**Pectin acetylesterase 7 (PAE7) in Arabidopsis thaliana**

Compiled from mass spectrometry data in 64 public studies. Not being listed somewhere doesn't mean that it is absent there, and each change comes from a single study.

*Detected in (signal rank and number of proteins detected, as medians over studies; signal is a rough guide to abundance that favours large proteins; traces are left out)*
* seed  rank 330 of 4400 (2 studies, 160 to 500)
* seedling (Arabidopsis thaliana with Actinacidiphila cocklensis)  rank 340 of 2400 (1 study)
* whole plant  rank 500 of 4500 (4 studies, 230 to 930)
* root  rank 560 of 5700 (6 studies, 350 to 1300)
* seedling (Arabidopsis thaliana with Actinacidiphila bryophytorum)  rank 390 of 2400 (1 study)
* shoot  rank 550 of 4400 (5 studies, 440 to 840)
* dry seed  rank 530 of 2800 (1 study)
* leaf epidermis (Arabidopsis thaliana with Fusarium graminearum)  rank 670 of 3600 (1 study)
* leaf epidermis  rank 700 of 3700 (1 study)
* rosette  rank 600 of 2500 (5 studies, 190 to 930)
* leaf  rank 640 of 2100 (15 studies, middle half 430 to 850)
* seedling  rank 890 of 3800 (19 studies, middle half 560 to 1100)
* cultured cells  rank 1100 of 5100 (2 studies, 680 to 1600)
* cell suspension culture  rank 1300 of 4800 (1 study)
* leaf trichomes  rank 630 of 940 (1 study)
* embryo  rank 1100 of 1900 (1 study)

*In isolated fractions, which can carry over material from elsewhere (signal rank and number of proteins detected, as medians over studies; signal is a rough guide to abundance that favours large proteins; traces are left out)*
* rosette, apoplast  rank 13 of 780 (1 study)
* leaf apoplast, apoplastic fluid (Arabidopsis thaliana with Albugo candida)  rank 29 of 2000 (1 study)
* leaf nuclei, nuclear extract  rank 45 of 1600 (1 study)
* leaf apoplast, apoplastic fluid (Arabidopsis thaliana with Albugo laibachii)  rank 60 of 2000 (1 study)
* leaf apoplast, apoplastic fluid  rank 52 of 1400 (2 studies, 8 to 97)
* seed, polysomes  rank 360 of 5300 (1 study)
* leaf, soluble fraction  rank 140 of 790 (1 study)
* seed, monosomes  rank 680 of 6300 (1 study)
* root, plasma membrane  rank 860 of 4800 (1 study)

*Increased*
* Albugo candida Nc2 infection (10 days) vs uninfected [apoplastic fluid from leaves of Arabidopsis thaliana]: 4.5× (n=3)
* light-grown vs dark-grown [Arabidopsis thaliana cell suspension cultures]: 1.9× (n=4)

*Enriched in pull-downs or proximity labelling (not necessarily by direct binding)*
* K48-linked tetraubiquitin pull-down vs monoubiquitin [pull-downs from leaves of four-week-old Arabidopsis thaliana plants 24 h after spraying with 0.5 mM salicylic acid]: 2.5× (n=3)
* M1-linked tetraubiquitin pull-down vs monoubiquitin [pull-downs from leaves of four-week-old Arabidopsis thaliana plants 24 h after spraying with 0.5 mM salicylic acid]: 2× (n=3)